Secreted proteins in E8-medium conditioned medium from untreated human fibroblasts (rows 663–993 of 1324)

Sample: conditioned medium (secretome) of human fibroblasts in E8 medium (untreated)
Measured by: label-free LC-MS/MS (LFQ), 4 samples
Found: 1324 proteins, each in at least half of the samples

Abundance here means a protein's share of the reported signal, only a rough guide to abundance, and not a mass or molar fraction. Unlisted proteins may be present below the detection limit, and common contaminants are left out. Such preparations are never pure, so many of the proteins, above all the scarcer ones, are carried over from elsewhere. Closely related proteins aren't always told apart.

| Rank | Gene name | Abundance (ppm) | Known location |
| --- | --- | --- | --- |
| 663 | NEGR1 | 64 | cell membrane |
| 664 | PUF60 | 64 | nucleus |
| 665 | CHST14 | 64 | Golgi |
| 666 | YWHAG | 64 | cytoplasm and cytosol |
| 667 | FH | 64 | mitochondrion and cytoplasm |
| 668 | PGM1 | 63 | cytoplasm |
| 669 | NAGLU | 63 | lysosome |
| 670 | DYNC1H1 | 63 | cytoplasm and cytoskeleton |
| 671 | RPS16 | 63 | cytoplasm and nucleus |
| 672 | RFTN1 | 63 | cell membrane and cytoplasm |
| 673 | SNRPD1 | 62 | cytoplasm and cytosol |
| 674 | HTRA1 | 62 | cell membrane and secreted |
| 675 | WDR12 | 62 | nucleus and nucleolus |
| 676 | ISOC1 | 62 |  |
| 677 | CTSA | 62 | lysosome |
| 678 | ACO1 | 62 | cytoplasm and cytosol |
| 679 | USP14 | 62 | cytoplasm and cell membrane |
| 680 | PRDX3 | 62 | mitochondrion and cytoplasm |
| 681 | FERMT2 | 62 | cytoplasm and cell cortex |
| 682 | MAP4K4 | 62 | cytoplasm |
| 683 | NAA10 | 61 | cytoplasm and nucleus |
| 684 | SUGT1 | 61 | cytoplasm and nucleus |
| 685 | TXNDC5 | 61 | endoplasmic reticulum |
| 686 | ESD | 61 | cytoplasm and cytoplasmic vesicle |
| 687 | TWF1 | 60 | cytoplasm and cytoskeleton |
| 688 | UBE2I | 60 | nucleus and cytoplasm |
| 689 | ADSL | 60 |  |
| 690 | EFEMP2 | 59 | secreted and extracellular space |
| 691 | RPL4 | 59 | cytoplasm |
| 692 | PDXK | 59 | cytoplasm and cytosol |
| 693 | PTPA | 59 | cytoplasm and nucleus |
| 694 | PRDX5 | 59 | mitochondrion and cytoplasm |
| 695 | GCLM | 59 |  |
| 696 | TPP2 | 59 | cytoplasm and nucleus |
| 697 | ANXA5 | 59 |  |
| 698 | FLRT3 | 58 | cell membrane and presynaptic cell membrane |
| 699 | SEPTIN2 | 58 | cytoplasm and cytoskeleton |
| 700 | PCMT1 | 57 | cytoplasm and cytosol |
| 701 | RTN4RL2 | 57 | cell membrane and membrane raft |
| 702 | CTBS | 57 | lysosome |
| 703 | DDAH1 | 56 |  |
| 704 | MDK | 56 | secreted |
| 705 | PGM3 | 56 |  |
| 706 | B4GALT4 | 56 | Golgi and secreted |
| 707 | ARHGDIB | 56 | cytoplasm and cytosol |
| 708 | KTN1 | 55 | endoplasmic reticulum |
| 709 | HBA1 | 55 |  |
| 710 | NCKAP1 | 55 | cell membrane and cell projection |
| 711 | VLDLR | 55 | cell membrane and membrane |
| 712 | RAC2 | 55 | cytoplasm |
| 713 | IGKV3-20/IGKV3D-20 | 55 | secreted and cell membrane |
| 714 | LAP3 | 55 | cytoplasm |
| 715 | RPS5 | 55 | cytoplasm and nucleus |
| 716 | COPS6 | 54 | nucleus and cytoplasm |
| 717 | FSTL3 | 54 | secreted and nucleus |
| 718 | IDH1 | 54 | cytoplasm and cytosol |
| 719 | NECTIN1 | 54 | cell membrane and cell junction |
| 720 | ERO1A | 54 | endoplasmic reticulum and Golgi |
| 721 | RBBP4 | 53 | nucleus and chromosome |
| 722 | SFRP1 | 53 | secreted |
| 723 | PCDHGC5 | 53 | cell membrane |
| 724 | PSME2 | 53 |  |
| 725 | SLC39A14 | 53 | cell membrane and apical cell membrane |
| 726 | MANF | 53 | secreted and endoplasmic reticulum |
| 727 | TAX1BP3 | 53 | cytoplasm and nucleus |
| 728 | PPP1R14B | 52 | cytoplasm |
| 729 | HNRNPAB | 52 | nucleus and cytoplasm |
| 730 | SDC4 | 52 | membrane and secreted |
| 731 | STK24 | 52 | cytoplasm and nucleus |
| 732 | DPYSL3 | 52 | cytoplasm and cell projection |
| 733 | BTD | 52 | secreted and extracellular space |
| 734 | PHGDH | 52 |  |
| 735 | YBX1 | 51 | cytoplasm and nucleus |
| 736 | KRT8 | 51 | cytoplasm and nucleus |
| 737 | EIF3I | 51 | cytoplasm |
| 738 | GM2A | 51 | lysosome |
| 739 | AP1B1 | 51 | Golgi and cytoplasmic vesicle |
| 740 | FTL | 50 | cytoplasmic vesicle and autophagosome |
| 741 | BLMH | 50 | cytoplasm and cytoplasmic granule |
| 742 | PTPRD | 50 | membrane |
| 743 | HSPE1 | 50 | mitochondrion |
| 744 | XPNPEP1 | 50 | cytoplasm and cytosol |
| 745 | MCM6 | 50 | nucleus and chromosome |
| 746 | P3H1 | 49 | endoplasmic reticulum and secreted |
| 747 | RAB2A | 49 | endoplasmic reticulum and melanosome |
| 748 | DBN1 | 49 | cytoplasm and cell projection |
| 749 | VPS28 | 49 | cell membrane and late endosome membrane |
| 750 | XRCC5 | 49 | nucleus and nucleolus |
| 751 | TSN | 49 | cytoplasm and nucleus |
| 752 | TUBB8 | 49 | cytoplasm and cytoskeleton |
| 753 | TPM1 | 49 | cytoplasm and cytoskeleton |
| 754 | MAN2B2 | 49 | secreted |
| 755 | UBE2V1 | 48 | nucleus |
| 756 | CRIP2 | 48 |  |
| 757 | API5 | 48 | nucleus and cytoplasm |
| 758 | DPP3 | 48 | cytoplasm and cytosol |
| 759 | CNN3 | 48 |  |
| 760 | CCDC80 | 48 | secreted and extracellular space |
| 761 | EIF3K | 47 | nucleus and cytoplasm |
| 762 | U2AF2 | 47 | nucleus |
| 763 | TSG101 | 47 | cytoplasm and early endosome membrane |
| 764 | PRCP | 47 | lysosome |
| 765 | CTSL | 47 | lysosome and apical cell membrane |
| 766 | IFT25 | 47 | cell projection and cilium |
| 767 | SORD | 47 | mitochondrion and cell projection |
| 768 | SLC38A2 | 46 | cell membrane |
| 769 | CMPK1 | 46 | nucleus and cytoplasm |
| 770 | NDRG1 | 46 | cytoplasm and cytosol |
| 771 | CHID1 | 46 | secreted and lysosome |
| 772 | PSMD6 | 46 |  |
| 773 | ATP6AP1 | 46 | endoplasmic reticulum and cytoplasmic vesicle |
| 774 | CTPS1 | 46 | cytoplasm and cytosol |
| 775 | VPS26A | 45 | cytoplasm and endosome membrane |
| 776 | IDE | 45 | cytoplasm and cytosol |
| 777 | VAPA | 44 | endoplasmic reticulum and cell membrane |
| 778 | YARS1 | 44 | cytoplasm and nucleus |
| 779 | PSMC3 | 43 | cytoplasm and nucleus |
| 780 | ASNS | 43 |  |
| 781 | VPS37B | 43 | late endosome membrane |
| 782 | SEPTIN11 | 43 | cytoplasm and cytoskeleton |
| 783 | GNB2 | 43 | cytoplasm and perinuclear region |
| 784 | MAP4 | 43 | cytoplasm and cytoskeleton |
| 785 | MAGOH | 43 | nucleus and cytoplasm |
| 786 | EPHA4 | 43 | cell membrane and cell projection |
| 787 | ACO2 | 42 | mitochondrion |
| 788 | GPRC5A | 42 | cell membrane and cytoplasmic vesicle membrane |
| 789 | MCM2 | 42 | nucleus and chromosome |
| 790 | THOP1 | 42 | cytoplasm |
| 791 | COPB1 | 42 | cytoplasm and Golgi |
| 792 | EIF3B | 42 | cytoplasm and stress granule |
| 793 | PAFAH1B2 | 42 | cytoplasm |
| 794 | RPL23 | 42 | cytoplasm |
| 795 | ALDH9A1 | 42 | cytoplasm and cytosol |
| 796 | DYNLL1 | 41 | cytoplasm and cytoskeleton |
| 797 | NSFL1C | 41 | nucleus and Golgi |
| 798 | EEF1D | 41 | nucleus |
| 799 | NUTF2 | 41 | cytoplasm and cytosol |
| 800 | PDCD10 | 41 | cytoplasm and Golgi |
| 801 | ENO2 | 41 | cytoplasm and cell membrane |
| 802 | YKT6 | 41 | cytoplasm and cytosol |
| 803 | IGSF8 | 41 | cell membrane |
| 804 | RAB11B/RAB11A | 41 | recycling endosome membrane and cytoplasmic vesicle |
| 805 | ABI1 | 41 | cytoplasm and nucleus |
| 806 | ARPC5L | 41 | cytoplasm and cytoskeleton |
| 807 | RPL36 | 40 | cytoplasm and cytosol |
| 808 | IL27RA | 40 | membrane |
| 809 | ARHGAP1 | 40 | cytoplasm |
| 810 | EIF2S2 | 40 | cytoplasm and cytosol |
| 811 | DFFA | 40 | cytoplasm |
| 812 | PSMC2 | 40 | cytoplasm |
| 813 | DDR1 | 40 | cell membrane and secreted |
| 814 | SERPINI1 | 40 | secreted and cytoplasmic vesicle |
| 815 | MMP3 | 40 | secreted and extracellular space |
| 816 | PSMD13 | 40 |  |
| 817 | PARVA | 39 | cell junction and focal adhesion |
| 818 | CRK | 39 | cytoplasm and cell membrane |
| 819 | PTPRM | 39 | cell membrane |
| 820 | LFNG | 39 | Golgi |
| 821 | NUDT21 | 39 | nucleus and cytoplasm |
| 822 | NRAS | 39 | cell membrane and Golgi |
| 823 | BAX | 39 | mitochondrion and cytoplasm |
| 824 | C1R | 38 | secreted and cell surface |
| 825 | VPS35 | 38 | cytoplasm and membrane |
| 826 | PSMD12 | 38 |  |
| 827 | RAD23B | 38 | nucleus and cytoplasm |
| 828 | CFL2 | 38 | nucleus and cytoplasm |
| 829 | GPC6 | 38 | cell membrane and secreted |
| 830 | ERP29 | 38 | endoplasmic reticulum and melanosome |
| 831 | RBMX | 38 | nucleus |
| 832 | UGGT1 | 38 | endoplasmic reticulum |
| 833 | GNAI3 | 37 | cytoplasm and cell membrane |
| 834 | ERH | 37 | nucleus |
| 835 | PPP1R7 | 37 | nucleus |
| 836 | EFHD2 | 37 | membrane raft |
| 837 | SKP1 | 37 |  |
| 838 | PHPT1 | 37 | cytoplasm |
| 839 | PLA2G15 | 37 | lysosome and secreted |
| 840 | MYDGF | 37 | secreted and endoplasmic reticulum |
| 841 | ACP1 | 36 | cytoplasm |
| 842 | PCOLCE2 | 36 | secreted |
| 843 | ADK | 36 | nucleus and cytoplasm |
| 844 | MAP1B | 36 | cytoplasm and cytoskeleton |
| 845 | TPD52L2 | 36 |  |
| 846 | SERINC3 | 36 | cell membrane and Golgi |
| 847 | UBQLN1 | 36 | cytoplasm and nucleus |
| 848 | COPE | 36 | cytoplasm and Golgi |
| 849 | GLA | 36 | lysosome |
| 850 | CSDE1 | 35 | cytoplasm and stress granule |
| 851 | KPNA4 | 35 | cytoplasm and nucleus |
| 852 | ARRDC1 | 35 | cell membrane |
| 853 | SGCE | 35 | cell membrane and sarcolemma |
| 854 | MYG1 | 35 | nucleus and nucleoplasm |
| 855 | CRKL | 35 |  |
| 856 | ENOPH1 | 35 | cytoplasm and nucleus |
| 857 | PSMB7 | 35 | cytoplasm and nucleus |
| 858 | ZPR1 | 35 | nucleus and nucleolus |
| 859 | GBA1 | 34 | lysosome |
| 860 | ACP7 | 34 | secreted |
| 861 | TBL1XR1 | 34 | nucleus |
| 862 | FEN1 | 34 | nucleus and nucleolus |
| 863 | CORO1B | 34 | cytoplasm and cytoskeleton |
| 864 | UGP2 | 34 | cytoplasm |
| 865 | HNRNPC | 34 | nucleus |
| 866 | DSTN | 34 |  |
| 867 | BTF3 | 34 | cytoplasm and nucleus |
| 868 | LACTB2 | 34 | mitochondrion |
| 869 | TXNDC17 | 33 | cytoplasm |
| 870 | NEO1 | 33 | cell membrane |
| 871 | RPS2 | 33 | cytoplasm and nucleus |
| 872 | PBDC1 | 33 |  |
| 873 | ARF6 | 33 | cytoplasm and cytosol |
| 874 | COPG1 | 33 | cytoplasm and Golgi |
| 875 | MARCKSL1 | 33 | cytoplasm and cytoskeleton |
| 876 | VASP | 33 | cytoplasm and cytoskeleton |
| 877 | SEC13 | 32 | cytoplasmic vesicle and copii-coated vesicle membrane |
| 878 | POFUT1 | 32 | endoplasmic reticulum |
| 879 | RO60 | 32 | cytoplasm |
| 880 | PFDN6 | 32 |  |
| 881 | GYG1 | 32 | cytoplasm and nucleus |
| 882 | GMPS | 32 | cytoplasm and cytosol |
| 883 | SF3B3 | 32 | nucleus |
| 884 | MEAK7 | 32 | membrane and cytoplasm |
| 885 | DUSP3 | 32 | nucleus and cytoplasm |
| 886 | GALNT6 | 32 | Golgi |
| 887 | NAPA | 32 | cell membrane |
| 888 | MTHFD1 | 32 | cytoplasm |
| 889 | EIF3M | 32 | cytoplasm |
| 890 | HHIP | 32 | cell membrane and secreted |
| 891 | CTTN | 32 | cytoplasm and cytoskeleton |
| 892 | ATP1B1 | 31 | cell membrane and apical cell membrane |
| 893 | MIX23 | 31 |  |
| 894 | NAP1L4 | 31 | nucleus and cytoplasm |
| 895 | EIF3L | 31 | cytoplasm |
| 896 | SH3KBP1 | 31 | cytoplasm and cytoskeleton |
| 897 | EIF3G | 31 | cytoplasm and nucleus |
| 898 | RPS21 | 31 | cytoplasm and cytosol |
| 899 | FAM20C | 31 | Golgi and secreted |
| 900 | RAB13 | 31 | cell membrane and cytoplasmic vesicle membrane |
| 901 | RCN3 | 31 | endoplasmic reticulum |
| 902 | RPS9 | 31 | cytoplasm and nucleus |
| 903 | ATP6V1A | 31 | cytoplasm and cytosol |
| 904 | NT5DC1 | 31 |  |
| 905 | NAA25 | 31 | cytoplasm |
| 906 | EIF4G1 | 31 | cytoplasm and nucleus |
| 907 | RPS6 | 31 | cytoplasm and nucleus |
| 908 | ME1 | 31 | cytoplasm |
| 909 | TSPAN4 | 31 | cell membrane |
| 910 | UROD | 30 | cytoplasm and cytosol |
| 911 | RPL27 | 30 | cytoplasm and cytosol |
| 912 | SIRPA/SIRPB1 | 30 | membrane |
| 913 | SERPINB7 | 30 | cytoplasm |
| 914 | RPL7 | 30 | cytoplasm |
| 915 | SEZ6L2 | 30 | cell membrane and endoplasmic reticulum |
| 916 | RPS18 | 30 | cytoplasm |
| 917 | PNPO | 30 |  |
| 918 | PRMT5 | 29 | cytoplasm and nucleus |
| 919 | IPO9 | 29 | cytoplasm and nucleus |
| 920 | ARCN1 | 29 | cytoplasm and Golgi |
| 921 | PSMD1 | 29 |  |
| 922 | CAPN1 | 29 | cytoplasm and cell membrane |
| 923 | NIBAN2 | 28 | cytoplasm and cytosol |
| 924 | PSMB5 | 28 | cytoplasm and nucleus |
| 925 | COPS4 | 28 | cytoplasm and nucleus |
| 926 | CAD | 28 | cytoplasm and nucleus |
| 927 | RPL18 | 28 | cytoplasm and cytosol |
| 928 | BPNT1 | 28 |  |
| 929 | HPCAL1 | 28 | membrane |
| 930 | EIF3F | 28 | cytoplasm |
| 931 | SELENOP | 28 | secreted |
| 932 | CHST3 | 28 | Golgi |
| 933 | DNPEP | 28 | cytoplasm |
| 934 | SSB | 28 | nucleus |
| 935 | EIF3A | 28 | cytoplasm |
| 936 | IGFBP2 | 28 | secreted |
| 937 | CRTAP | 28 | secreted and extracellular space |
| 938 | CAPRIN1 | 27 | cytoplasm and cytoplasmic ribonucleoprotein granule |
| 939 | AP2B1 | 27 | cell membrane and membrane |
| 940 | BLVRA | 27 | cytoplasm and cytosol |
| 941 | FARSB | 27 | cytoplasm |
| 942 | SLC1A4 | 27 | membrane and melanosome |
| 943 | EPB41L3 | 27 | cytoplasm and cytoskeleton |
| 944 | SF3A2 | 27 | nucleus |
| 945 | FMNL1 | 27 | cytoplasm and cell membrane |
| 946 | UBA6 | 27 |  |
| 947 | BROX | 27 | nucleus |
| 948 | EIF2B1 | 27 | cytoplasm and cytosol |
| 949 | OSCAR | 26 | secreted and cell membrane |
| 950 | MCTS1 | 26 | cytoplasm |
| 951 | ERP44 | 26 | endoplasmic reticulum |
| 952 | BCCIP | 26 | nucleus and cytoplasm |
| 953 | CLN5 | 26 | lysosome and membrane |
| 954 | PARP1 | 26 | chromosome and nucleus |
| 955 | METRNL | 26 | secreted |
| 956 | PDCD6 | 26 | endoplasmic reticulum and cytoplasmic vesicle |
| 957 | ITPA | 26 | cytoplasm |
| 958 | NQO1 | 26 | cytoplasm and cytosol |
| 959 | GPS1 | 26 | cytoplasm and nucleus |
| 960 | IMPDH2 | 26 | cytoplasm and nucleus |
| 961 | EHD2 | 25 | cell membrane and membrane |
| 962 | LRP6 | 25 | cell membrane and endoplasmic reticulum |
| 963 | ENPP1 | 25 | cell membrane and basolateral cell membrane |
| 964 | ARF4 | 25 | Golgi and membrane |
| 965 | GRB2 | 25 | nucleus and cytoplasm |
| 966 | NAE1 | 25 | cell membrane |
| 967 | DKK3 | 25 | secreted |
| 968 | TOR1B | 25 | endoplasmic reticulum and nucleus |
| 969 | PSMC6 | 25 | cytoplasm and nucleus |
| 970 | MEMO1 | 25 |  |
| 971 | COL10A1 | 25 | secreted and extracellular space |
| 972 | ALDH7A1 | 25 | cytoplasm and cytosol |
| 973 | BAG3 | 25 | nucleus and cytoplasm |
| 974 | AFDN | 24 | cell junction and adherens junction |
| 975 | LRIG1 | 24 | cell membrane |
| 976 | FHL1 | 24 | cytoplasm and nucleus |
| 977 | DSP | 24 | cell junction and desmosome |
| 978 | CNTN3 | 24 | cell membrane |
| 979 | EIF3E | 24 | cytoplasm and nucleus |
| 980 | ARPC3 | 24 | cytoplasm and cytoskeleton |
| 981 | LYPLA2 | 24 | cytoplasm |
| 982 | USP5 | 24 | cytoplasm and stress granule |
| 983 | WDR77 | 24 | nucleus and cytoplasm |
| 984 | UBA2 | 24 | cytoplasm and nucleus |
| 985 | TUBB6 | 24 | cytoplasm and cytoskeleton |
| 986 | ELOC | 24 | nucleus |
| 987 | NHERF1 | 24 | cytoplasm and apical cell membrane |
| 988 | GCLC | 23 |  |
| 989 | TIGAR | 23 | cytoplasm and nucleus |
| 990 | PSMC1 | 23 | cytoplasm and nucleus |
| 991 | BCAT1 | 23 | cytoplasm |
| 992 | PSMB8 | 23 | cytoplasm and nucleus |
| 993 | PFDN5 | 23 | nucleus and cytoplasm |